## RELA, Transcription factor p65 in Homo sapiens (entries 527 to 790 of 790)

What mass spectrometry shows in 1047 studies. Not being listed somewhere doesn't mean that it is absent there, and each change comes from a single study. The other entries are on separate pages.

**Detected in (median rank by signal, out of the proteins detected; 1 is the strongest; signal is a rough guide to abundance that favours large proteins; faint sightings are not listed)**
- Caki-2 cells  #2000 of 3300 (1 study)
- bone marrow mesenchymal stem cells  #2700 of 5500 (2 studies, 2000 to 3300)
- left atrium  #2600 of 5300 (1 study)
- renal proximal tubular epithelial cells  #3100 of 7500 (1 study)
- high-grade glioma  #2100 of 3500 (2 studies, 1100 to 3100)
- pancreatic duct-like organoids  #2600 of 5200 (2 studies)
- epithelial cells  #1900 of 2900 (1 study)
- DLD-1 cells  #2400 of 4600 (7 studies, 1900 to 2600)
- trophectoderm stem cells  #2000 of 3000 (1 study)
- bone marrow mesenchymal progenitor cells  #2100 of 3500 (1 study)
- HFFF2 cells  #3000 of 6700 (1 study)
- KM12 cells  #2700 of 5500 (2 studies, 2400 to 3000)
- MKL-1 cells (Homo sapiens with Merkel cell polyomavirus)  #2300 of 3900 (1 study)
- perirhinal cortex  #2500 of 4900 (1 study)
- DKFZ-BT66 cells  #2800 of 5700 (1 study)
- Tig120 fibroblasts  #2100 of 3500 (1 study)
- 22Rv1 cells  #2600 of 5200 (7 studies, 1900 to 3200)
- renal proximal tubular epithelial cells (Homo sapiens with BK polyomavirus)  #3200 of 7500 (1 study)
- olfactory neuroepithelial cells  #2000 of 2900 (1 study)
- heart  #2200 of 3600 (2 studies, 1500 to 2900)
- OMM2.5 cells  #2100 of 3400 (1 study)
- transplanted colon organoids  #2500 of 4700 (1 study)
- dermal microvascular endothelial cells  #3000 of 6700 (2 studies, 2400 to 3600)
- liver  #2600 of 4900 (15 studies, middle half 2300 to 2900)
- kidney cortex  #2100 of 3100 (3 studies, 350 to 3100)
- NCI-H1650 cells  #2100 of 3300 (1 study)
- iPSC-derived cardiomyocytes  #3000 of 6500 (3 studies, 1900 to 4600)
- WPMY-1 cells  #2100 of 3100 (1 study)
- embryoid bodies  #3200 of 7200 (1 study)
- HFFF-TERT fibroblasts  #3100 of 6900 (2 studies, 3000 to 3200)
- olfactory bulb  #2200 of 3300 (1 study)
- giant cell tumor of bone cells  #3200 of 7000 (1 study)
- ACHN cells  #2200 of 3400 (1 study)
- MCF7-TR cells  #2100 of 3100 (1 study)
- bone marrow plasma cells  #2900 of 5900 (1 study)
- P12-ICHIKAWA cells  #2200 of 3300 (1 study)
- cancer cell lines  #3200 of 6900 (2 studies, 2100 to 4200)
- trophoblast stem cells  #2700 of 5200 (2 studies, 2400 to 3100)
- Huh7 cells (Homo sapiens with SARS coronavirus)  #3100 of 6500 (1 study)
- HFFF-TERT fibroblasts (Homo sapiens with Vaccinia virus)  #3200 of 6900 (2 studies, 3000 to 3400)
- cardiac organoids  #2800 of 5200 (2 studies, 2500 to 3000)
- T-REx-293 cells  #3200 of 7100 (2 studies, 3000 to 3400)
- placental villi (Homo sapiens with Zika virus)  #2200 of 3200 (1 study)
- bladder cancer cell lines  #2700 of 4900 (1 study)
- K029A cells  #3100 of 6600 (1 study)
- HLE-B3 cells  #2600 of 4600 (1 study)
- stratum corneum  #2300 of 3500 (1 study)
- kidney tubulointerstitium  #3200 of 6800 (1 study)
- OKF6/TERT1 cells  #2500 of 4100 (1 study)
- differentiated neurons  #2200 of 3200 (1 study)
- SK-BR-3 cells  #2900 of 5600 (3 studies, 2200 to 3100)
- blood platelets  #2400 of 3700 (2 studies, 2000 to 2700)
- 2102Ep cells  #2200 of 3200 (1 study)
- WaGa cells (Homo sapiens with Merkel cell polyomavirus)  #2500 of 4200 (1 study)
- ERα-CALUX cells  #2700 of 4700 (1 study)
- OE19 cells  #2200 of 3200 (1 study)
- Flp-In T-REx 293 cells  #3600 of 8300 (1 study)
- femoral artery  #2400 of 3600 (1 study)
- SU.86.86 cells  #3500 of 7900 (1 study)
- SCC61 cells  #2300 of 3300 (1 study)
- acute myeloid leukemia cells  #2600 of 4300 (1 study)
- Caco-2 cells (Homo sapiens with Severe acute respiratory syndrome coronavirus 2)  #2900 of 5100 (4 studies, 2400 to 3300)
- 293T cells (Homo sapiens with Severe acute respiratory syndrome coronavirus 2)  #3500 of 7600 (1 study)
- germinal vesicle oocytes  #3100 of 6000 (1 study)
- Huh7 cells (Homo sapiens with MERS coronavirus)  #3300 of 6900 (1 study)
- CD34+ bone marrow cells  #2600 of 4100 (1 study)
- cultured adipocytes  #3100 of 6000 (1 study)
- HaCaT cells (Homo sapiens with Human alphaherpesvirus 1)  #3100 of 5800 (1 study)
- skeletal muscle  #2800 of 4700 (3 studies, 2100 to 2800)
- AMO-1 cells  #2600 of 3900 (2 studies, 1800 to 3300)
- KYSE-270 cells  #3700 of 8300 (1 study)
- SK-N-BE(2) cells (Homo sapiens with Human alphaherpesvirus 3)  #3000 of 5600 (1 study)
- neural stem cells  #3700 of 8400 (2 studies, 3600 to 3800)
- 293T cells  #3500 of 7600 (1 study)
- coronary artery smooth muscle cells  #2500 of 3700 (2 studies, 2300 to 2700)
- LM2 cells  #3500 of 7400 (1 study)
- pluripotent stem cells  #3100 of 5600 (1 study)
- myocardium  #3200 of 6000 (1 study)
- OCI-AML3 cells  #2800 of 4300 (3 studies, 2100 to 2900)
- rectal cancer  #2700 of 4000 (1 study)
- left ventricle  #3000 of 5000 (5 studies, 2300 to 4000)
- SCaBER cells  #3100 of 5400 (1 study)
- iPSC-derived neural cells  #3900 of 8300 (1 study)
- hippocampal graft (Homo sapiens with Mus musculus)  #3800 of 7600 (1 study)
- occipital artery  #2800 of 4200 (1 study)
- patient-derived glioblastoma cells  #2800 of 4100 (1 study)
- RCC4 cells  #3500 of 6300 (1 study)
- iPSC-derived neurons  #3800 of 7500 (4 studies, 3100 to 4700)
- soleus muscle  #3400 of 5800 (1 study)
- pluripotent stem cell-derived neurons  #2800 of 4100 (1 study)
- iPSC-derived midbrain dopaminergic neurons  #3700 of 6800 (2 studies, 3500 to 3800)
- proximal tubular epithelial cells  #3600 of 6400 (1 study)
- interventricular septum  #3300 of 5400 (1 study)
- entorhinal cortex  #3100 of 4800 (1 study)
- astrocytes (Homo sapiens with Severe acute respiratory syndrome coronavirus 2)  #3400 of 5600 (1 study)
- astrocytes (Homo sapiens with Human immunodeficiency virus 1 with Severe acute respiratory syndrome coronavirus 2)  #3400 of 5600 (1 study)
- SK-N-BE(2)-C cells  #3100 of 4700 (1 study)
- neural progenitor cells  #3900 of 7300 (3 studies, 2000 to 4800)
- THP-1 macrophages (Homo sapiens with Vaccinia virus)  #3900 of 7200 (1 study)
- Huh7 cells (Homo sapiens with Severe acute respiratory syndrome coronavirus 2)  #4100 of 7600 (1 study)
- cultured breast cell line  #3900 of 6900 (1 study)
- 2-cell embryo  #3700 of 6100 (1 study)
- NT2-D1 cells  #3300 of 4800 (1 study)
- substantia nigra  #3500 of 5200 (1 study)
- embryonic stem cells  #4700 of 9000 (3 studies, 4100 to 4700)
- induced pluripotent stem cells  #4400 of 7900 (8 studies, middle half 3800 to 4700)
- trophectoderm-like cells  #4600 of 8600 (1 study)
- testis  #3800 of 5700 (1 study)
- temporal cortex  #3700 of 5300 (1 study)
- iPSC-derived dopaminergic neurons  #4700 of 8800 (1 study)
- mammary xenograft tumor (Homo sapiens with Mus musculus)  #4600 of 8100 (1 study)
- prefrontal cortex  #4700 of 8500 (1 study)
- iPSC-derived midbrain progenitor cells  #4200 of 6700 (1 study)
- OV231 cells  #4400 of 7200 (1 study)
- PEO1 cells  #4200 of 6300 (1 study)
- BE(2)-C cells  #4500 of 7400 (1 study)
- fibroblasts (Homo sapiens with Human betaherpesvirus 5)  #4400 of 6900 (1 study)
- hESC-derived organoids  #4500 of 7200 (1 study)
- iPSC-derived cardiac cells  #4500 of 6800 (1 study)
- iPSC-derived neuronal cells  #4900 of 7600 (1 study)

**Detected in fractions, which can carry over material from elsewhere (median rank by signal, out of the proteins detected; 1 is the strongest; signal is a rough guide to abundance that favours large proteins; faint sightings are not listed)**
- H1299 cells, nuclear inclusions  #84 of 3300 (1 study)
- fetal cortex cerebroids, soluble ECM fraction  #470 of 2800 (1 study)
- Huh7 cells, cytoplasm  #780 of 5700 (1 study)
- HEK293T cells, gel filtration complex fractions  #430 of 1500 (1 study)
- K562 cells, NP-40-soluble fraction  #890 of 5400 (1 study)
- fibroblasts, cytosol  #950 of 6100 (1 study)
- umbilical vein endothelial cells, mitochondria (Homo sapiens with Acinetobacter baumannii)  #630 of 2600 (1 study)
- MDA-MB-231 cells, cytosol  #880 of 4200 (1 study)
- foreskin fibroblasts, cytoplasm  #1100 of 5900 (1 study)
- LAPC-4 cells, extracellular vesicles  #1100 of 5600 (1 study)
- IMR-90 cells, insoluble fraction  #1500 of 7300 (1 study)
- cerebral cortex, microvessels  #1400 of 6100 (1 study)
- fibroblasts, cytosol (Homo sapiens with Murine respirovirus)  #1400 of 5900 (1 study)
- BLaER1 cells, chromatin  #1400 of 4800 (1 study)
- Jurkat cells, extracellular vesicles  #1300 of 4600 (1 study)
- engineered vascular tissue, ECM-enriched extract (guanidine)  #1800 of 7800 (1 study)
- HEK293F cells, cytoplasm  #1600 of 5700 (1 study)
- IMR-90 cells, soluble fraction  #1700 of 7100 (1 study)
- glioblastoma cells, mitochondria-associated membranes  #2100 of 7500 (1 study)
- engineered vascular tissue, soluble extract  #2100 of 8100 (1 study)

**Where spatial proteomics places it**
- cytosol  U2OS cells, Flp-In 293 cells, SGBS preadipocytes, THP-1 cells, iNeurons, iPSC-CMs, CFBE41o- cells, A549 cells

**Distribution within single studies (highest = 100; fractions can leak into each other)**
- liver sinusoidal endothelial cells 100, hepatic stellate cells 52, Kupffer cells 45, hepatocytes 21
- foreskin fibroblasts 100, embryoid bodies 29, induced pluripotent stem cells 24
- HT-29 cells 100, RKO cells 97, induced pluripotent stem cells 28
- foreskin fibroblasts 100, embryoid bodies 50, embryonic stem cells 36
- foreskin fibroblasts 100, embryoid bodies 47, embryonic stem cells 44
- KG-1a cells 100, ME-1 cells 78, SD-1 cells 69, ML-2 cells 68, down to OCI-AML3 cells 36
- TT cells 100, COR-L24 cells 83, SU.86.86 cells 59, KYSE-270 cells 50
- foreskin fibroblasts 100, 2102Ep cells 27
- HUVEC 100, iPSC-derived endothelial cells 86, induced pluripotent stem cells 7
- PH5CH hepatocytes 100, HLF cells 97, Hep3B cells 94, HLE cells 93, down to HuH-6 cells 37
- LPS141 cells 100, BLM cells 96, SK-MEL-147 cells 89, NCI-H1975 cells 82, down to SK-MEL-2 cells 48
- SW1990 cells 100, HPAC cells 55, AsPC-1 cells 55, Panc 10.05 cells 40, down to MIA PaCa-2 cells 33
- PH5CM-LTb1 cells 100, PH5CH-LTm cells 97, PH5CH cells 93, HLF cells 91, down to Huh-6 cells 35
- ES-2 cells 100, SK-OV-3 cells 92, OVSAHO cells 74, JHOC-5 cells 73, down to A2780 cells 46
- fractions of neural stem cells: cytosol 100, whole 90, nucleus 28
- fractions of HEK293T cells: whole 100, microsomes 54, REEP5-positive ER membrane vesicles 33
- fractions of HEK293T cells: whole 100, microsomes 58, SEC61b-positive ER membrane vesicles 56
- fractions of MDA-MB-231 cells: small extracellular vesicles 100, blebbisomes 70, motile vesicles 57, large extracellular vesicles 39

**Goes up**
- human 22Rv1 prostate cancer cells | PeS-9 (4 µM, 48 h) vs DMSO vehicle | 1.6-fold (n=3)
- human Calu-3 cells | SARS-CoV-2 infection (24 h) vs mock | 1.5-fold (n=3)
- 10-week cortical organoids differentiated from human induced pluripotent stem cells vs human induced pluripotent stem cells (UCLiOO017-A-1 line) | cortical organoids (IDMA medium) vs undifferentiated iPSCs | 4-fold (n=3)
- 10-week cortical organoids differentiated from human induced pluripotent stem cells vs human induced pluripotent stem cells (UCLiOO017-A-1 line) | cortical organoids (BrainPhys medium) vs undifferentiated iPSCs | 3.9-fold (n=3)
- embryoid bodies differentiated from human H9 embryonic stem cells vs human H9 embryonic stem cells | embryoid body differentiation vs undifferentiated stem cells | 1.4-fold (n=3)
- human HCT116 colorectal cancer cells | miR-497-5p mimic vs negative control mimic | 1.6-fold (n=3)
- human imBMEP-A immortalized bone marrow erythroid progenitor cells | day 7 vs day 0 of differentiation | 1.9-fold (n=8)
- H9 human embryonic stem cells differentiating into induced neurons by NGN2 induction | day 4 vs day 0 of neuronal differentiation | 1.7-fold (n=2)
- H9 human embryonic stem cells differentiating into induced neurons by NGN2 induction | day 6 vs day 0 of neuronal differentiation | 2.3-fold (n=2)
- H9 human embryonic stem cells differentiating into induced neurons by NGN2 induction | day 8 vs day 0 of neuronal differentiation | 3-fold (n=2)
- H9 human embryonic stem cells differentiating into induced neurons by NGN2 induction | day 10 vs day 0 of neuronal differentiation | 3.1-fold (n=2)
- H9 human embryonic stem cells differentiating into induced neurons by NGN2 induction | day 12 vs day 0 of neuronal differentiation | 3-fold (n=2)
- human iPSC-derived cells carrying doxycycline-inducible NGN2, cultured feeder-free | day 14 of neuronal induction vs undifferentiated iPSCs | 1.7-fold (n=3)
- human iPSC-derived cardiomyocytes | day 60 vs day 5 of maturation, wild type | 3.8-fold (n=3)
- human iPSC-derived cardiomyocytes | day 60 vs day 5 of maturation, cTnC D65A mutant | 3.6-fold (n=3)
- human iPSC-derived endothelial cells vs human induced pluripotent stem cells | iPSC-derived endothelial cells (day 21) vs undifferentiated iPSCs | 9.8-fold (n=3)
- human induced pluripotent stem cells differentiated into keratinocytes in culture | day 17 of differentiation vs day 0 | 3.8-fold (n=5)
- macrophages differentiated from human induced pluripotent stem cells | IFNγ plus LPS (48 h) vs untreated | 1.7-fold (n=3)
- macrophages differentiated from human induced pluripotent stem cells | IFNγ plus LPS vs IL-4 (48 h) | 1.6-fold (n=3)
- human KOLF2.1J iPSCs differentiated into neurons in culture | day 3 of neuronal differentiation vs undifferentiated iPSCs | 2-fold (n=5)
- human KOLF2.1J iPSCs differentiated into neurons in culture | day 7 of neuronal differentiation vs undifferentiated iPSCs | 2-fold (n=5)
- human KOLF2.1J iPSCs differentiated into neurons in culture | day 10 of neuronal differentiation vs undifferentiated iPSCs | 1.9-fold (n=5)
- human KOLF2.1J iPSCs differentiated into neurons in culture | day 14 of neuronal differentiation vs undifferentiated iPSCs | 1.7-fold (n=5); this study has 2 more such comparisons
- human NGN3-inducible iPSC-derived neurons (NGN3m line) differentiated in culture | day 5 vs day 3 of doxycycline-induced NGN3 differentiation | 3.1-fold (n=3)
- human Ff-I01 iPSCs differentiated into hepatocyte-like cells in 2D culture | day 21 of differentiation vs day 0 iPSCs | 1.5-fold (n=3)
- lysosomes isolated by Lyso-IP from human K562 CRISPRi cells (total lysosomal extract) | ATP6V1E1 knockdown vs non-targeting control | 1.4-fold (n=3)
- kidney organoids differentiated from human induced pluripotent stem cells | day 34 vs day 22 of differentiation | 1.6-fold (n=3)
- RIPA-insoluble protein fraction of human liver tissue | severe alcohol-related hepatitis vs healthy liver | 1.8-fold (n=11)
- RIPA-insoluble protein fraction of human liver tissue | severe alcohol-related hepatitis vs alcohol-related cirrhosis | 1.9-fold (n=11)
- in vitro polarized macrophages derived from blood monocytes of healthy donors | M1 polarization (LPS + IFN-gamma) vs M2 polarization (IL-4 + IL-13) | 1.7-fold (n=3)
- human NCI-H1944 lung adenocarcinoma cells | IFN-γ (48 h) vs no IFN-γ, both with negative control siRNA | 1.3-fold (n=3)
- formalin-fixed paraffin-embedded pancreas tissue from people | pancreatic ductal adenocarcinoma vs normal | 2.2-fold (n=9)
- pancreatic cells differentiated in vitro from human embryonic stem cell line HUES8 | day 59 duct-like organoids vs day 13 pancreatic progenitors | 1.7-fold (n=3)
- human PC3 prostate cancer cells vs human RWPE-1 benign prostate epithelial cells | PC3 prostate cancer cells vs benign RWPE-1 cells, both in MEM | 2-fold (n=3)
- human SK-MEL-239 BRAF V600E melanoma cells | KSR1 knockout vs parental | 2-fold (n=3)
- sonicate fluid from arthroplasty components removed at revision surgery from people | periprosthetic joint infection vs non-infectious arthroplasty failure | 2.3-fold (n=24)
- human pluripotent stem cells differentiating into cerebral organoids | 8 days vs 0 min of differentiation | 3-fold (n=4)
- laser-microdissected grey matter of temporal cortex from human post-mortem brain | semantic dementia vs non-demented controls | 1.6-fold (n=22)
- chromatin fraction of human U2OS cells | H2O2 (60 min) vs untreated | 2.5-fold (n=4)

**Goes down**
- primary B cells isolated from human peripheral blood and cultured | EBV infection (4 days) vs uninfected | 1.5-fold (n=3)
- primary B cells isolated from human peripheral blood and cultured | EBV infection (7 days) vs uninfected | 1.7-fold (n=3)
- primary B cells isolated from human peripheral blood and cultured | EBV infection (14 days) vs uninfected | 1.7-fold (n=3)
- primary B cells isolated from human peripheral blood and cultured | EBV infection (28 days) vs uninfected | 1.8-fold (n=3)
- human bone marrow-derived mesenchymal stromal cells expanded in culture | adipogenic differentiation (14 days) vs undifferentiated | 4.6-fold (n=5)
- normal human dermal fibroblasts cultured in vitro | conversion into adipocyte-like cells vs non-converted fibroblasts | 2.2-fold (n=6)
- adipocytes differentiated in culture from stromal vascular fraction cells of human subcutaneous adipose tissue | rosiglitazone vs solvent control | 1.8-fold (n=7)
- human HEK293T cells | cPDS vs untreated | 1.5-fold (n=5)
- FBXO31-knockout human HEK293T cells carrying Shield-1-inducible DD-FLAG-FBXO31 | FBXO31 D334N vs wild-type FBXO31, both induced with Shield-1 for 12 h | 1.3-fold (n=3)
- human induced pluripotent stem cells 201B7 vs human dermal fibroblasts HDF1388 in culture | iPSC 201B7 vs parental dermal fibroblasts | 5.6-fold (n=3)
- mitochondria isolated from human MCF-7 cells | ruxolitinib vs untreated, both in hypoxia (1% O2) | 3.1-fold
- monocyte-derived myeloid cells from healthy human blood donors | CAF-induced MDSC vs immature dendritic cells | 2-fold (n=3)
- human PaTu-8902 pancreatic cancer cells | 5 uM brequinar (24 h) vs DMSO | 1.4-fold (n=3)
- human PaTu-8902 pancreatic cancer cells | 500 nM brequinar (7 days) vs DMSO | 1.4-fold (n=3)
- patient-derived SU-DIPGXIII diffuse midline glioma cells | FB23-2 (8 µM, 24 h) vs DMSO | quantified only in DMSO control (n=3)
- in vitro stimulated primary human T cells | chronic vs acute stimulation at day 6 | 1.7-fold (n=3)
- PMA-differentiated human THP-1 macrophages | MVA infection (12 h) vs mock-infected (12 h) | 1.3-fold (n=2)

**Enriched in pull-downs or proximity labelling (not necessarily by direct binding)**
- anti-IGF2BP3 or control IgG immunoprecipitates from human HCT116 cells | anti-IGF2BP3 pull-down vs control IgG, DMSO vehicle | quantified only in IGF2BP3 DMSO (n=3)
- anti-IGF2BP3 or control IgG immunoprecipitates from human HCT116 cells | anti-IGF2BP3 pull-down vs control IgG, tunicamycin | quantified only in IGF2BP3 tunicamycin (n=3)
- anti-IGF2BP3 or control IgG immunoprecipitates from human HCT116 cells | anti-IGF2BP3 pull-down with RNase wash vs control IgG, DMSO vehicle | quantified only in IGF2BP3 DMSO RNase (n=3)
- streptavidin pull-downs of biotinylated proteins from human HEK293 Flp-In T-REx cells carrying BirA*-FLAG-HDLBP | BirA*-FLAG-HDLBP induced (doxycycline) vs uninduced, both with biotin | quantified only in HDLBP BioID (n=2)
- streptavidin pull-downs from human HEK293T cells transiently expressing BirA* fusion proteins | BirA*-PHF21A pull-down vs BirA*-NLS | 3.1-fold (n=3)
- human 293T cells expressing APEX2 alone or APEX2-tagged ER exit site components | APEX2-SEC13 vs APEX2 alone, in TECPR2 mutant cells | quantified only in MUT SEC13 (n=4)
- human 293T cells expressing APEX2 alone or APEX2-tagged ER exit site components | APEX2-SEC16A vs APEX2 alone, in TECPR2 mutant cells | quantified only in MUT SEC16A (n=4)
- human 293T cells expressing APEX2 alone or APEX2-tagged ER exit site components | APEX2-SEC24A vs APEX2 alone, in TECPR2 mutant cells | quantified only in MUT SEC24A (n=4)
- human 293T cells expressing APEX2 alone or APEX2-tagged ER exit site components | APEX2-SEC31A vs APEX2 alone, in TECPR2 mutant cells | quantified only in MUT SEC31A (n=4)
- BioID streptavidin pull-downs from human HEK293T cells | TRMT112-BirA* pull-down vs BirA* alone | 2.7-fold (n=5)
- anti-FLAG pull-downs from human HEK293T cells | FLAG-USP19 pull-down vs FLAG-MXRA8 pull-down | 2.7-fold (n=4)
- anti-HA pull-downs from FBXO31-knockout human HEK293T cells expressing HA-FBXO31(ΔF-box, D334N) vs FBXO31-knockout human HEK293T cells without HA-tagged bait, anti-HA pull-downs | HA-FBXO31(ΔF-box, D334N) pull-down vs no-bait control, untreated cells | quantified only in D334N IP (n=3)
- centrosome-bait immunoprecipitates from iPSC-derived human neural stem cells (day 15) | CDK5RAP2 pull-down vs no-antibody control, DMSO-treated | quantified only in CDK5RAP2 DMSO (n=4)
- streptavidin pull-downs from human NB4 promyelocytic leukemia cells differentiated with ATRA for 7 days | BirA-KINDLIN3 vs wild type, both with biotin | quantified only in BirA-KINDLIN3 + biotin (n=3)

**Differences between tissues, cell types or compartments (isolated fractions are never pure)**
- Homo sapiens | embryonal carcinoma cells vs foreskin fibroblasts | 3.5-fold lower (n=3)
- Homo sapiens A549 cells | late vs early endosomes, infected without amphotericin B | 1.8-fold higher (n=3)
- Homo sapiens CD4+ T cells | nucleus vs cytosol, resting cells | 2.7-fold lower (n=3)
- Homo sapiens CD4+ T cells | membrane/organelle fraction vs cytosol, resting cells | 2.7-fold lower (n=3)
- Homo sapiens | embryonic stem cells vs foreskin fibroblasts | quantified only in Fibroblasts (n=3)
- laser-microdissected epithelial cells from human fallopian tube lesions and high-grade serous carcinoma | FOXJ1-positive vs FOXJ1-negative epithelium | 1.7-fold lower (n=25)
- laser-capture microdissected formalin-fixed lung tissue from humans | fibroblastic foci vs IPF alveoli | 2-fold higher (n=12)
- Homo sapiens | fibroblasts vs iPSCs | 4-fold higher (n=3)
- Homo sapiens | foreskin fibroblasts vs H9 embryonic stem cells | 2.8-fold higher (n=3)
- Homo sapiens | foreskin fibroblasts vs HS980 embryonic stem cells | 2.3-fold higher (n=3)
- Homo sapiens foreskin fibroblasts | nuclear vs cytoplasmic fraction, mock-infected | 10-fold lower (n=3)
- Homo sapiens HEK293F cells | nuclear fraction vs cytoplasmic fraction | 4.5-fold lower (n=4)
- human HEK293T cells expressing cleavable epitope-tagged REEP5 | microsomes vs cell lysate | 1.9-fold lower (n=3)
- human HEK293T cells expressing cleavable epitope-tagged SEC61b | microsomes vs cell lysate | 1.8-fold lower (n=3)
- Homo sapiens | hepatic stellate cells vs hepatocytes | 2.6-fold higher (n=3)
- Homo sapiens | HepG2 cells vs PH5CH hepatocytes | 1.5-fold lower (n=3)
- Homo sapiens | HT-29 cells vs iPSCs | 3.6-fold higher (n=3)
- Homo sapiens | HUVECs vs iPSCs | 10-fold higher (n=3)
- Homo sapiens | hiPS cells vs HEK293 cells, both carrying inducible KRAB-dCas9 | 9.4-fold lower (n=3)
- Homo sapiens | liver sinusoidal endothelial cells vs hepatocytes | 4.4-fold higher (n=3)
- extracellular vesicles from human MDA-MB-231 breast cancer cells | MoVes vs small EVs | 1.6-fold lower (n=3)
- Homo sapiens | monocytes vs CD8+ T cells | 2-fold lower (n=4)
- human neural stem cells | nucleus vs whole cell input | 2.7-fold lower (n=4)
- human neural stem cells | nucleus vs cytosol | 3.1-fold lower (n=4)
- Homo sapiens | islets vs exocrine tissue, non-pregnant | 1.5-fold lower (n=6)
- Homo sapiens | PC3 vs 22RV1 cells, both vehicle controls in full medium | 2-fold higher (n=2)
- Homo sapiens | RKO cells vs iPSCs | 3.4-fold higher (n=3)

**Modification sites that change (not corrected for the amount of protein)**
- K195 acetylation (Q04206): human HAP1 cells | HDAC3 knockout with catalytically inactive HDAC3 vs wild type | 1.4-fold lower (n=3)
- K310 acetylation (Q04206): human HAP1 cells | MS-275 (3 µM, 24 h) vs untreated | 1.3-fold lower (n=3)
- K310 acetylation (Q04206): human HAP1 cells | HDAC3 knockout with catalytically inactive HDAC3 vs wild type | 1.5-fold lower (n=3)
- S316 phosphorylation (Q04206): human cardiac myocytes (HCM) in culture | 10% serum (10 min) vs untreated | 18-fold lower (n=4)
- S316 phosphorylation (Q04206): human ML-1 cells | 10% serum (10 min) vs untreated | 22-fold lower (n=4)
- S337 phosphorylation (Q04206): human BL-2 Burkitt lymphoma cells | 30 min anti-IgM stimulation vs unstimulated, both with DMSO solvent | 1.5-fold higher (n=2)
- S45 phosphorylation (Q04206): human retinal pigment epithelial cells | USP7 inhibitor (2 h) vs untreated | 1.4-fold higher (n=3)
- S45 phosphorylation (Q04206): human retinal pigment epithelial cells | USP7 inhibitor (4 h) vs untreated | 1.6-fold higher (n=2)